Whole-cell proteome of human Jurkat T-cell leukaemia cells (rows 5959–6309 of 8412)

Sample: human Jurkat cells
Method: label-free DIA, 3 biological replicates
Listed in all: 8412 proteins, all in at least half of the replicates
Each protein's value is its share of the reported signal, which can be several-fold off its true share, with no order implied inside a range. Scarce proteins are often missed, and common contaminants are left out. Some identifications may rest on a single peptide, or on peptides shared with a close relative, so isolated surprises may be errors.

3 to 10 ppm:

| gene name | accession | protein |
| --- | --- | --- |
| ABCC5 | O15440 | ATP-binding cassette sub-family C member 5 |
| ABHD5 | Q8WTS1 | 1-acylglycerol-3-phosphate O-acyltransferase ABHD5 |
| ABTB3 | A6QL63 | Ankyrin repeat- and BTB/POZ domain-containing protein 3 |
| ACP2 | P11117 | Lysosomal acid phosphatase |
| ADGRE2 | Q9UHX3 | Adhesion G protein-coupled receptor E2 |
| ADGRE5 | P48960 | Adhesion G protein-coupled receptor E5 |
| AFDN | P55196 | Afadin |
| AGO3 | Q9H9G7 | Protein argonaute-3 |
| ALAS1 | P13196 | 5-aminolevulinate synthase, non-specific, mitochondrial |
| ALG11 | Q2TAA5 | GDP-Man:Man(3)GlcNAc(2)-PP-Dol alpha-1,2-mannosyltransferase |
| ALG12 | Q9BV10 | Dol-P-Man:Man(7)GlcNAc(2)-PP-Dol alpha-1,6-mannosyltransferase |
| ALKBH7 | Q9BT30 | Alpha-ketoglutarate-dependent dioxygenase alkB homolog 7, mitochondrial |
| ALMS1 | Q8TCU4 | Centrosome-associated protein ALMS1 |
| ANAPC13 | Q9BS18 | Anaphase-promoting complex subunit 13 |
| ANKH | Q9HCJ1 | Mineralization regulator ANKH |
| ANKRD50 | Q9ULJ7 | Ankyrin repeat domain-containing protein 50 |
| ANXA13 | P27216 | Annexin A13 |
| AP4M1 | O00189 | AP-4 complex subunit mu-1 |
| APOE | P02649 | Apolipoprotein E |
| APP | P05067 | Amyloid-beta precursor protein |
| AQP3 | Q92482 | Aquaporin-3 |
| ARFRP1 | Q13795 | ADP-ribosylation factor-related protein 1 |
| ARHGAP26 | Q9UNA1 | Rho GTPase-activating protein 26 |
| ARHGAP5 | Q13017 | Rho GTPase-activating protein 5 |
| ARHGEF12 | Q9NZN5 | Rho guanine nucleotide exchange factor 12 |
| ARMH3 | Q5T2E6 | Armadillo-like helical domain-containing protein 3 |
| ARNT | P27540 | Aryl hydrocarbon receptor nuclear translocator |
| ASAP2 | O43150 | Arf-GAP with SH3 domain, ANK repeat and PH domain-containing protein 2 |
| ATAT1 | Q5SQI0 | Alpha-tubulin N-acetyltransferase 1 |
| ATG2B | Q96BY7 | Autophagy-related protein 2 homolog B |
| ATR | Q13535 | Serine/threonine-protein kinase ATR |
| ATXN7L3 | Q14CW9 | Ataxin-7-like protein 3 |
| AUTS2 | Q8WXX7 | Autism susceptibility gene 2 protein |
| B4GALT1 | P15291 | Beta-1,4-galactosyltransferase 1 |
| BCAR1 | P56945 | Breast cancer anti-estrogen resistance protein 1 |
| BCOR | Q6W2J9 | BCL-6 corepressor |
| BLOC1S3 | Q6QNY0 | Biogenesis of lysosome-related organelles complex 1 subunit 3 |
| BORCS6 | Q96GS4 | BLOC-1-related complex subunit 6 |
| BRAP | Q7Z569 | BRCA1-associated protein |
| BRIP1 | Q9BX63 | Fanconi anemia group J protein |
| C18orf21 | Q32NC0 | UPF0711 protein C18orf21 |
| C2orf76 | Q3KRA6 | UPF0538 protein C2orf76 |
| CACNA2D1 | P54289 | Voltage-dependent calcium channel subunit alpha-2/delta-1 |
| CARD11 | Q9BXL7 | Caspase recruitment domain-containing protein 11 |
| CASP9 | P55211 | Caspase-9 |
| CBX2 | Q14781 | Chromobox protein homolog 2 |
| CCDC138 | Q96M89 | Coiled-coil domain-containing protein 138 |
| CCDC8 | Q9H0W5 | Coiled-coil domain-containing protein 8 |
| CCDC82 | Q8N4S0 | Coiled-coil domain-containing protein 82 |
| CCND3 | P30281 | G1/S-specific cyclin-D3 |
| CCNDBP1 | O95273 | Cyclin-D1-binding protein 1 |
| CD276 | Q5ZPR3 | CD276 antigen |
| CDC25C | P30307 | M-phase inducer phosphatase 3 |
| CDC37L1 | Q7L3B6 | Hsp90 co-chaperone Cdc37-like 1 |
| CDC42BPA | Q5VT25 | Serine/threonine-protein kinase MRCK alpha |
| CDH1 | P12830 | Cadherin-1 |
| CDH2 | P19022 | Cadherin-2 |
| CDIN1 | Q9Y2V0 | CDAN1-interacting nuclease 1 |
| CDK17 | Q00537 | Cyclin-dependent kinase 17 |
| CDK5RAP1 | Q96SZ6 | Mitochondrial tRNA methylthiotransferase CDK5RAP1 |
| CEBPB | P17676 | CCAAT/enhancer-binding protein beta |
| CFAP97 | Q9P2B7 | Cilia- and flagella-associated protein 97 |
| CGN | Q9P2M7 | Cingulin |
| CHM | P24386 | Rab proteins geranylgeranyltransferase component A 1 |
| CHST14 | Q8NCH0 | Carbohydrate sulfotransferase 14 |
| CIAO2A | Q9H5X1 | Cytosolic iron-sulfur assembly component 2A |
| CLEC11A | Q9Y240 | C-type lectin domain family 11 member A |
| CLK1 | P49759 | Dual specificity protein kinase CLK1 |
| CLN3 | Q13286 | Battenin |
| CLYBL | Q8N0X4 | Citramalyl-CoA lyase, mitochondrial |
| CNGA3 | Q16281 | Cyclic nucleotide-gated channel alpha-3 |
| COA1 | Q9GZY4 | Cytochrome c oxidase assembly factor 1 homolog |
| COL12A1 | Q99715 | Collagen alpha-1(XII) chain |
| COL6A2 | P12110 | Collagen alpha-2(VI) chain |
| COMMD7 | Q86VX2 | COMM domain-containing protein 7 |
| COPS9 | Q8WXC6 | COP9 signalosome complex subunit 9 |
| COQ3 | Q9NZJ6 | Ubiquinone biosynthesis O-methyltransferase, mitochondrial |
| COQ8A | Q8NI60 | Atypical kinase COQ8A, mitochondrial |
| CPEB2 | Q7Z5Q1 | Cytoplasmic polyadenylation element-binding protein 2 |
| CROT | Q9UKG9 | Peroxisomal carnitine O-octanoyltransferase |
| CSRP2 | Q16527 | Cysteine and glycine-rich protein 2 |
| CTBS | Q01459 | Di-N-acetylchitobiase |
| CTIF | O43310 | CBP80/20-dependent translation initiation factor |
| CTU1 | Q7Z7A3 | Cytoplasmic tRNA 2-thiolation protein 1 |
| CYTH3 | O43739 | Cytohesin-3 |
| DAB2IP | Q5VWQ8 | Disabled homolog 2-interacting protein |
| DBF4 | Q9UBU7 | Protein DBF4 homolog A |
| DDC | P20711 | Aromatic-L-amino-acid decarboxylase |
| DDX12P | Q92771 | Putative ATP-dependent DNA helicase DDX12 |
| DDX60 | Q8IY21 | Probable ATP-dependent RNA helicase DDX60 |
| DENND4B | O75064 | DENN domain-containing protein 4B |
| DHRS1 | Q96LJ7 | Dehydrogenase/reductase SDR family member 1 |
| DHX34 | Q14147 | Probable ATP-dependent RNA helicase DHX34 |
| DNA2 | P51530 | DNA replication ATP-dependent helicase/nuclease DNA2 |
| DNAJB4 | Q9UDY4 | DnaJ homolog subfamily B member 4 |
| DOK1 | Q99704 | Docking protein 1 |
| EBAG9 | O00559 | Receptor-binding cancer antigen expressed on SiSo cells |
| ELL | P55199 | RNA polymerase II elongation factor ELL |
| EMILIN1 | Q9Y6C2 | EMILIN-1 |
| EPHB4 | P54760 | Ephrin type-B receptor 4 |
| EPN2 | O95208 | Epsin-2 |
| ERCC8 | Q13216 | DNA excision repair protein ERCC-8 |
| ERF | P50548 | ETS domain-containing transcription factor ERF |
| F8A1 | P23610 | 40-kDa huntingtin-associated protein |
| FAM110C | Q1W6H9 | Protein FAM110C |
| FAM111B | Q6SJ93 | Serine protease FAM111B |
| FAM117B | Q6P1L5 | Protein FAM117B |
| FAM118A | Q9NWS6 | Protein FAM118A |
| FAM177A1 | Q8N128 | Protein FAM177A1 |
| FAM241A | Q8N8J7 | Uncharacterized protein FAM241A |
| FAM83D | Q9H4H8 | Protein FAM83D |
| FARP2 | H7C3M7 | FERM, ARHGEF and pleckstrin domain-containing protein 2 |
| FASTKD1 | Q53R41 | FAST kinase domain-containing protein 1, mitochondrial |
| FBXL15 | Q9H469 | F-box/LRR-repeat protein 15 |
| FBXO28 | Q9NVF7 | F-box only protein 28 |
| FBXO45 | P0C2W1 | F-box/SPRY domain-containing protein 1 |
| FHIP2B | Q86V87 | FHF complex subunit HOOK-interacting protein 2B |
| FKBP9 | O95302 | Peptidyl-prolyl cis-trans isomerase FKBP9 |
| FLNC | Q14315 | Filamin-C |
| FOXP4 | Q8IVH2 | Forkhead box protein P4 |
| FUT8 | Q9BYC5 | Alpha-(1,6)-fucosyltransferase |
| GALK2 | Q01415 | N-acetylgalactosamine kinase |
| GALNT12 | Q8IXK2 | Polypeptide N-acetylgalactosaminyltransferase 12 |
| GALT | P07902 | Galactose-1-phosphate uridylyltransferase |
| GDPGP1 | Q6ZNW5 | GDP-D-glucose phosphorylase 1 |
| GEMIN7 | Q9H840 | Gem-associated protein 7 |
| GFER | P55789 | FAD-linked sulfhydryl oxidase ALR |
| GLMP | Q8WWB7 | Glycosylated lysosomal membrane protein |
| GMEB2 | Q9UKD1 | Glucocorticoid modulatory element-binding protein 2 |
| GPAT4 | Q86UL3 | Glycerol-3-phosphate acyltransferase 4 |
| GPC6 | Q9Y625 | Glypican-6 |
| GRAMD4 | Q6IC98 | GRAM domain-containing protein 4 |
| GRB10 | Q13322 | Growth factor receptor-bound protein 10 |
| HABP4 | Q5JVS0 | Intracellular hyaluronan-binding protein 4 |
| HACD2 | Q6Y1H2 | Very-long-chain (3R)-3-hydroxyacyl-CoA dehydratase 2 |
| HDAC7 | Q8WUI4 | Histone deacetylase 7 |
| HEATR5B | Q9P2D3 | HEAT repeat-containing protein 5B |
| HECTD4 | J3KPF0 | Probable E3 ubiquitin-protein ligase HECTD4 |
| HMG20B | Q9P0W2 | SWI/SNF-related matrix-associated actin-dependent regulator of chromatin subfamily E member 1-related |
| HPS6 | Q86YV9 | BLOC-2 complex member HPS6 |
| HS1BP3 | Q53T59 | HCLS1-binding protein 3 |
| HTD2 | P86397 | Hydroxyacyl-thioester dehydratase type 2, mitochondrial |
| ID3 | Q02535 | DNA-binding protein inhibitor ID-3 |
| IFI30 | P13284 | Gamma-interferon-inducible lysosomal thiol reductase |
| IFI44 | Q8TCB0 | Interferon-induced protein 44 |
| IKBIP | Q70UQ0 | Inhibitor of nuclear factor kappa-B kinase-interacting protein |
| IL17RA | Q96F46 | Interleukin-17 receptor A |
| INTS15 | Q96N11 | Integrator complex subunit 15 |
| ISYNA1 | Q9NPH2 | Inositol-3-phosphate synthase 1 |
| ITM2C | Q9NQX7 | Integral membrane protein 2C |
| JADE1 | Q6IE81 | Protein Jade-1 |
| JUP | P14923 | Junction plakoglobin |
| KATNAL1 | Q9BW62 | Katanin p60 ATPase-containing subunit A-like 1 |
| KBTBD11 | O94819 | Kelch repeat and BTB domain-containing protein 11 |
| KCTD12 | Q96CX2 | BTB/POZ domain-containing protein KCTD12 |
| KCTD18 | Q6PI47 | BTB/POZ domain-containing protein KCTD18 |
| KDM4B | O94953 | Lysine-specific demethylase 4B |
| KDM5B | Q9UGL1 | Lysine-specific demethylase 5B |
| KIF1B | O60333 | Kinesin-like protein KIF1B |
| KLHL13 | Q9P2N7 | Kelch-like protein 13 |
| KLHL42 | Q9P2K6 | Kelch-like protein 42 |
| KYAT1 | Q16773 | Kynurenine--oxoglutarate transaminase 1 |
| L1CAM | P32004 | Neural cell adhesion molecule L1 |
| LAMB1 | P07942 | Laminin subunit beta-1 |
| LATS1 | O95835 | Serine/threonine-protein kinase LATS1 |
| LHPP | Q9H008 | Phospholysine phosphohistidine inorganic pyrophosphate phosphatase |
| LRRC41 | Q15345 | Leucine-rich repeat-containing protein 41 |
| LRRC42 | Q9Y546 | Leucine-rich repeat-containing protein 42 |
| LRRN4 | Q8WUT4 | Leucine-rich repeat neuronal protein 4 |
| LSAMP | Q13449 | Limbic system-associated membrane protein |
| LTN1 | O94822 | E3 ubiquitin-protein ligase listerin |
| LYPD3 | O95274 | Ly6/PLAUR domain-containing protein 3 |
| MAD2L1BP | Q15013 | MAD2L1-binding protein |
| MAGEA4 | P43358 | Melanoma-associated antigen 4 |
| MAN1A1 | P33908 | Mannosyl-oligosaccharide 1,2-alpha-mannosidase IA |
| MAP3K4 | Q9Y6R4 | Mitogen-activated protein kinase kinase kinase 4 |
| MAP3K7 | O43318 | Mitogen-activated protein kinase kinase kinase 7 |
| MAP4K5 | Q9Y4K4 | Mitogen-activated protein kinase kinase kinase kinase 5 |
| MAPDA | Q6DHV7 | N6-Methyl-AMP deaminase |
| MCL1 | Q07820 | Induced myeloid leukemia cell differentiation protein Mcl-1 |
| MED7 | O43513 | Mediator of RNA polymerase II transcription subunit 7 |
| MED9 | Q9NWA0 | Mediator of RNA polymerase II transcription subunit 9 |
| MEF2D | Q14814 | Myocyte-specific enhancer factor 2D |
| MEFV | O15553 | Pyrin |
| MIA2 | Q96PC5 | Melanoma inhibitory activity protein 2 |
| MIB1 | Q86YT6 | E3 ubiquitin-protein ligase MIB1 |
| MICU1 | Q9BPX6 | Calcium uptake protein 1, mitochondrial |
| MMADHC | Q9H3L0 | Cobalamin trafficking protein CblD |
| MON2 | Q7Z3U7 | Protein MON2 homolog |
| MRPL33 | O75394 | Large ribosomal subunit protein bL33m |
| MSH6 | P52701 | DNA mismatch repair protein Msh6 |
| MSRA | Q9UJ68 | Mitochondrial peptide methionine sulfoxide reductase |
| MT-CO3 | P00414 | Cytochrome c oxidase subunit 3 |
| MTBP | Q96DY7 | Mdm2-binding protein |
| MTF2 | Q9Y483 | Metal-response element-binding transcription factor 2 |
| MTMR9 | Q96QG7 | Myotubularin-related protein 9 |
| MTRF1 | O75570 | Peptide chain release factor 1, mitochondrial |
| MUS81 | Q96NY9 | Structure-specific endonuclease subunit MUS81 |
| MYO5A | Q9Y4I1 | Unconventional myosin-Va |
| MYO5C | Q9NQX4 | Unconventional myosin-Vc |
| NABP2 | Q9BQ15 | SOSS complex subunit B1 |
| NAGA | P17050 | Alpha-N-acetylgalactosaminidase |
| NCKAP1 | Q9Y2A7 | Nck-associated protein 1 |
| NCOA1 | Q15788 | Nuclear receptor coactivator 1 |
| NDUFC1 | O43677 | NADH dehydrogenase [ubiquinone] 1 subunit C1, mitochondrial |
| NEU1 | Q99519 | Sialidase-1 |
| NEU3 | Q9UQ49 | Sialidase-3 |
| NGRN | Q9NPE2 | Neugrin |
| NKAPD1 | Q6ZUT1 | Uncharacterized protein NKAPD1 |
| NKIRAS2 | Q9NYR9 | NF-kappa-B inhibitor-interacting Ras-like protein 2 |
| NLRC3 | Q7RTR2 | NLR family CARD domain-containing protein 3 |
| NPHP3 | Q7Z494 | Nephrocystin-3 |
| NRBF2 | Q96F24 | Nuclear receptor-binding factor 2 |
| NRP1 | O14786 | Neuropilin-1 |
| NRROS | Q86YC3 | Transforming growth factor beta activator LRRC33 |
| NT5DC3 | Q86UY8 | 5'-nucleotidase domain-containing protein 3 |
| NUBPL | Q8TB37 | Iron-sulfur cluster transfer protein NUBPL |
| NUMBL | Q9Y6R0 | Numb-like protein |
| OCRL | Q01968 | Inositol polyphosphate 5-phosphatase OCRL |
| ORAI1 | Q96D31 | Calcium release-activated calcium channel protein 1 |
| ORMDL2 | Q53FV1 | ORM1-like protein 2 |
| PAAT | Q9H8K7 | ATPase PAAT |
| PAFAH2 | Q99487 | Platelet-activating factor acetylhydrolase 2, cytoplasmic |
| PARP10 | Q53GL7 | Protein mono-ADP-ribosyltransferase PARP10 |
| PARP9 | Q8IXQ6 | Protein mono-ADP-ribosyltransferase PARP9 |
| PBX1 | P40424 | Pre-B-cell leukemia transcription factor 1 |
| PDGFRB | P09619 | Platelet-derived growth factor receptor beta |
| PDK2 | Q15119 | [Pyruvate dehydrogenase (acetyl-transferring)] kinase isozyme 2, mitochondrial |
| PEDS1 | A5PLL7 | Plasmanylethanolamine desaturase 1 |
| PET117 | Q6UWS5 | Protein PET117 homolog, mitochondrial |
| PGGHG | Q32M88 | Protein-glucosylgalactosylhydroxylysine glucosidase |
| PIK3C2A | O00443 | Phosphatidylinositol 4-phosphate 3-kinase C2 domain-containing subunit alpha |
| PKN2 | Q16513 | Serine/threonine-protein kinase N2 |
| PKP1 | Q13835 | Plakophilin-1 |
| PKP3 | Q9Y446 | Plakophilin-3 |
| PLPP1 | O14494 | Phospholipid phosphatase 1 |
| PNMA2 | Q9UL42 | Paraneoplastic antigen Ma2 |
| POU3F2 | P20265 | POU domain, class 3, transcription factor 2 |
| PPDPF | Q9H3Y8 | Pancreatic progenitor cell differentiation and proliferation factor |
| PRAME | P78395 | Melanoma antigen preferentially expressed in tumors |
| PRKRIP1 | Q9H875 | PRKR-interacting protein 1 |
| PRMT9 | Q6P2P2 | Protein arginine N-methyltransferase 9 |
| PRR36 | Q9H6K5 | Proline-rich protein 36 |
| PRRX1 | P54821 | Paired mesoderm homeobox protein 1 |
| PRX | A0A669KBF1 | Periaxin |
| PSEN1 | P49768 | Presenilin-1 |
| PSRC1 | Q6PGN9 | Proline/serine-rich coiled-coil protein 1 |
| PTGR1 | Q14914 | Prostaglandin reductase 1 |
| PTK2B | Q14289 | Protein-tyrosine kinase 2-beta |
| PTTG1/PTTG2 | O95997 | Securin |
| PYCARD | Q9ULZ3 | Apoptosis-associated speck-like protein containing a CARD |
| PYGO2 | Q9BRQ0 | Pygopus homolog 2 |
| PYURF | Q96I23 | Protein preY, mitochondrial |
| RAB11A | P62491 | Ras-related protein Rab-11A |
| RAB28 | P51157 | Ras-related protein Rab-28 |
| RAD17 | O75943 | Cell cycle checkpoint protein RAD17 |
| RAF1 | P04049 | RAF proto-oncogene serine/threonine-protein kinase |
| RASA4 | O43374 | Ras GTPase-activating protein 4 |
| RASGRP2 | Q7LDG7 | RAS guanyl-releasing protein 2 |
| RBFA | Q8N0V3 | Putative ribosome-binding factor A, mitochondrial |
| RBM4B | Q9BQ04 | RNA-binding protein 4B |
| RC3H2 | Q9HBD1 | Roquin-2 |
| RFXANK | O14593 | DNA-binding protein RFXANK |
| RHBDD2 | Q6NTF9 | Rhomboid domain-containing protein 2 |
| RMDN3 | Q96TC7 | Regulator of microtubule dynamics protein 3 |
| RMI1 | Q9H9A7 | RecQ-mediated genome instability protein 1 |
| RMI2 | Q96E14 | RecQ-mediated genome instability protein 2 |
| RNF10 | Q8N5U6 | E3 ubiquitin-protein ligase RNF10 |
| RNF14 | Q9UBS8 | E3 ubiquitin-protein ligase RNF14 |
| RNF187 | Q5TA31 | E3 ubiquitin-protein ligase RNF187 |
| RNF7 | Q9UBF6 | RING-box protein 2 |
| RPS6KA6 | Q9UK32 | Ribosomal protein S6 kinase alpha-6 |
| RXRA | P19793 | Retinoic acid receptor RXR-alpha |
| SASS6 | Q6UVJ0 | Spindle assembly abnormal protein 6 homolog |
| SCLT1 | Q96NL6 | Sodium channel and clathrin linker 1 |
| SCMH1 | Q96GD3 | Polycomb protein SCMH1 |
| SCO2 | O43819 | Protein SCO2 homolog, mitochondrial |
| SDHD | O14521 | Succinate dehydrogenase [ubiquinone] cytochrome b small subunit, mitochondrial |
| SENP7 | Q9BQF6 | Sentrin-specific protease 7 |
| SERGEF | Q9UGK8 | Secretion-regulating guanine nucleotide exchange factor |
| SERPINB2 | P05120 | Plasminogen activator inhibitor 2 |
| SESTD1 | Q86VW0 | SEC14 domain and spectrin repeat-containing protein 1 |
| SFXN4 | Q6P4A7 | Sideroflexin-4 |
| SH3BP1 | Q9Y3L3 | SH3 domain-binding protein 1 |
| SHCBP1 | Q8NEM2 | SHC SH2 domain-binding protein 1 |
| SHKBP1 | Q8TBC3 | SH3KBP1-binding protein 1 |
| SIPA1L1 | O43166 | Signal-induced proliferation-associated 1-like protein 1 |
| SLA | Q13239 | Src-like-adapter |
| SLC25A15 | Q9Y619 | Mitochondrial ornithine transporter 1 |
| SLC35B4 | Q969S0 | Nucleotide sugar transporter SLC35B4 |
| SLC35F6 | Q8N357 | Solute carrier family 35 member F6 |
| SLC39A11 | Q8N1S5 | Zinc transporter ZIP11 |
| SLC67A1 | Q96BI1 | Solute carrier family 67 member A1 |
| SLC7A6OS | Q96CW6 | Probable RNA polymerase II nuclear localization protein SLC7A6OS |
| SLC9A6 | Q92581 | Sodium/hydrogen exchanger 6 |
| SLITRK5 | O94991 | SLIT and NTRK-like protein 5 |
| SLX1B | H3BRR6 | Structure-specific endonuclease subunit SLX1 |
| SMC1B | Q8NDV3 | Structural maintenance of chromosomes protein 1B |
| SMG5 | Q9UPR3 | Nonsense-mediated mRNA decay factor SMG5 |
| SMYD4 | Q8IYR2 | Protein-lysine N-methyltransferase SMYD4 |
| SNRPN | P63162 | Small nuclear ribonucleoprotein-associated protein N |
| SNTB1 | Q13884 | Beta-1-syntrophin |
| SPACA9 | Q96E40 | Sperm acrosome-associated protein 9 |
| SREBF2 | Q12772 | Sterol regulatory element-binding protein 2 |
| SS18L1 | O75177 | Calcium-responsive transactivator |
| SSBP4 | Q9BWG4 | Single-stranded DNA-binding protein 4 |
| STAMBPL1 | Q96FJ0 | AMSH-like protease |
| SUPT3H | O75486 | Transcription initiation protein SPT3 homolog |
| TAF5L | O75529 | TAF5-like RNA polymerase II p300/CBP-associated factor-associated factor 65 kDa subunit 5L |
| TECPR2 | O15040 | Tectonin beta-propeller repeat-containing protein 2 |
| TEDC1 | Q86SX3 | Tubulin epsilon and delta complex protein 1 |
| TES | Q9UGI8 | Testin |
| TINF2 | Q9BSI4 | TERF1-interacting nuclear factor 2 |
| TMEM102 | Q8N9M5 | Transmembrane protein 102 |
| TMEM123 | Q8N131 | Porimin |
| TMEM237 | Q96Q45 | Transmembrane protein 237 |
| TMEM259 | Q4ZIN3 | Membralin |
| TMEM35B | Q8NCS4 | Transmembrane protein 35B |
| TMEM65 | Q6PI78 | Transmembrane protein 65 |
| TRAC | P01848 | T cell receptor alpha chain constant |
| TRIM5 | Q9C035 | Tripartite motif-containing protein 5 |
| TRIO | O75962 | Triple functional domain protein |
| TRIOBP | Q9H2D6 | TRIO and F-actin-binding protein |
| TRMT10A | Q8TBZ6 | tRNA methyltransferase 10 homolog A |
| TRNAU1AP | Q9NX07 | tRNA selenocysteine 1-associated protein 1 |
| TRPS1 | Q9UHF7 | Zinc finger transcription factor Trps1 |
| TSPAN13 | O95857 | Tetraspanin-13 |
| TST | Q16762 | Thiosulfate sulfurtransferase |
| TUBB1 | Q9H4B7 | Tubulin beta-1 chain |
| TWNK | Q96RR1 | Twinkle mtDNA helicase |
| UBE2E1 | P51965 | Ubiquitin-conjugating enzyme E2 E1 |
| UBE2J2 | Q8N2K1 | Ubiquitin-conjugating enzyme E2 J2 |
| VPS26C | O14972 | Vacuolar protein sorting-associated protein 26C |
| WDR37 | Q9Y2I8 | WD repeat-containing protein 37 |
| WDR45B | Q5MNZ6 | WD repeat domain phosphoinositide-interacting protein 3 |
| WDR47 | O94967 | WD repeat-containing protein 47 |
| XAF1 | Q6GPH4 | XIAP-associated factor 1 |
| XPA | P23025 | DNA repair protein complementing XP-A cells |
| XRCC3 | O43542 | DNA repair protein XRCC3 |
| YAF2 | Q8IY57 | YY1-associated factor 2 |
| ZBTB10 | Q96DT7 | Zinc finger and BTB domain-containing protein 10 |
| ZBTB14 | O43829 | Zinc finger and BTB domain-containing protein 14 |
| ZDHHC6 | Q9H6R6 | Palmitoyltransferase ZDHHC6 |
| ZFAND3 | Q9H8U3 | AN1-type zinc finger protein 3 |
| ZFX | P17010 | Zinc finger X-chromosomal protein |
| ZKSCAN8 | Q15776 | Zinc finger protein with KRAB and SCAN domains 8 |
| ZNF121 | P58317 | Zinc finger protein 121 |
| ZNF195 | A0A087WT67 | Zinc finger protein 195 |
| ZNF362 | Q5T0B9 | Zinc finger protein 362 |
| ZNF687 | Q8N1G0 | Zinc finger protein 687 |
| ZNFX1 | Q9P2E3 | NFX1-type zinc finger-containing protein 1 |